Carbohydrate deacetylase (YDJC), Homo sapiens

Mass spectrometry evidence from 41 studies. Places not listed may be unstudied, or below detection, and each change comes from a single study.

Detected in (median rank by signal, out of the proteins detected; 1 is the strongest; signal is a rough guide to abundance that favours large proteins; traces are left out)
memory T cells  no. 420 of 5500 (1 study)
jejunal enteroids  no. 2100 of 6700 (1 study)
K562 cells  no. 2800 of 6600 (14 studies, middle half 2100 to 3200)
H460 cells  no. 2900 of 6500 (1 study)
HL-60 cells  no. 3100 of 5700 (1 study)
naive T cells  no. 3100 of 5400 (1 study)
PLB-985 cells  no. 3400 of 5900 (1 study)
MOLM-13 cells  no. 3100 of 4800 (2 studies, 2600 to 3700)
EOL-1 cells  no. 3400 of 5900 (1 study)
jejunal enterocytes  no. 3500 of 6200 (1 study)
Kasumi-1 cells  no. 3600 of 5900 (1 study)
HEL92.1.7 cells  no. 3500 of 5800 (1 study)
OCI-AML2 cells  no. 3700 of 6100 (1 study)
ME-1 cells  no. 3700 of 5800 (1 study)
KG-1 cells  no. 4200 of 6000 (1 study)
MV4-11 cells  no. 4500 of 6700 (2 studies, 3900 to 5100)
MDA-MB-468 cells  no. 5700 of 11000 (1 study)
CD34+ hematopoietic stem/progenitor cells  no. 4700 of 7000 (1 study)
mobilized peripheral blood CD34+ cells  no. 5300 of 8300 (1 study)
HEK293T cells  no. 5300 of 8100 (1 study)
leukemic stem/progenitor cells  no. 5300 of 7800 (1 study)
MAST109 cells  no. 5800 of 8700 (1 study)
NALM-6 cells  no. 5700 of 8100 (1 study)
LS180 cells  no. 6800 of 11000 (1 study)
KCNR cells  no. 6100 of 8700 (1 study)
1321N1 cells  no. 7000 of 11000 (1 study)
HCT116 cells  no. 7100 of 11000 (1 study)

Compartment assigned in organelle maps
cytosol, including cytoskeleton  HCC827 cells
cytosol  HEK293 cells

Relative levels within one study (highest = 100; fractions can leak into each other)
haematopoietic and lymphoid cancer cell lines 100, large intestine cancer cell lines 56, bone cancer cell lines 49, kidney cancer cell lines 41, down to thyroid cancer cells 18
HL-60 cells 100, SIG-M5 cells 86, PLB-985 cells 78, EOL-1 cells 75, down to KG-1 cells 42
ALL-PO cells 100, P12-ICHIKAWA cells 72, MOLT-14 cells 69, COG-LL-394h cells 66, down to Kasumi-2 cells 31
SNU-182 cells 100, HuH-6 cells 9, Hep3B cells 7, HepG2 cells 1
K562 cells 100, Jurkat cells 18, A431 cells 16
SNU-182 cells 100, Huh-6 cells 9, Hep3B cells 7, HepG2 cells 1
K562 cells 100, NOMO-1 cells 27

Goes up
triple-negative breast tumor vs matched adjacent non-tumor tissue [surgically resected breast tissue from patients with triple-negative breast cancer]: quantified only in TNBC tumor (n=9)
embryoid body differentiation vs undifferentiated stem cells [embryoid bodies differentiated from human HS980 embryonic stem cells vs human HS980 embryonic stem cells]: 1.3× (n=3)
RMC-7977 (168 h) vs DMSO [human PANC-1 pancreatic cancer cells]: 2× (n=3)
day 18 vs day 0 of neuronal induction, 2D culture [human ReNcell neural stem cells differentiated into neurons]: 1.5× (n=2)

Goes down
EBV infection (2 days) vs uninfected [primary B cells isolated from human peripheral blood and cultured]: 1.3× (n=3)
EBV infection (4 days) vs uninfected [primary B cells isolated from human peripheral blood and cultured]: 1.7× (n=3)
EBV infection (7 days) vs uninfected [primary B cells isolated from human peripheral blood and cultured]: 1.8× (n=3)
CB039 (24 h) vs DMSO [human HCT-116 colon cancer cells]: 1.7× (n=4)
MLN4924 (2 µM, 24 h) vs DMSO [human HEK293T cells]: 1.7× (n=3)
chronic heat stress 39 °C for 1 day vs 37 °C, wild type [human HEK293T cells]: 25× (n=3)
chronic heat stress 39 °C for 4 days vs 37 °C, wild type [human HEK293T cells]: 12× (n=3)
chronic heat stress 39 °C for 4 days vs 37 °C, Hsp90α knockout [human HEK293T cells]: 1.6× (n=3)
chronic heat stress 39 °C for 4 days vs 37 °C, Hsp90β knockout [human HEK293T cells]: 5.8× (n=3)
temozolomide for 6 days vs untreated [human U251 glioblastoma cells under continuous temozolomide treatment]: quantified only in Day 0 (n=5)

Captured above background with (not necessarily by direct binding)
NUDT5-3xFlag pull-down vs untagged control pull-down [anti-FLAG pull-downs from human HEK293T cells]: 2.7× (n=3, technical repeats)

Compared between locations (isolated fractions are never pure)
nucleus vs cytosol, resting cells [Homo sapiens CD4+ T cells]: 3.7× lower (n=3)
membrane/organelle fraction vs cytosol, resting cells [Homo sapiens CD4+ T cells]: 3.1× lower (n=3)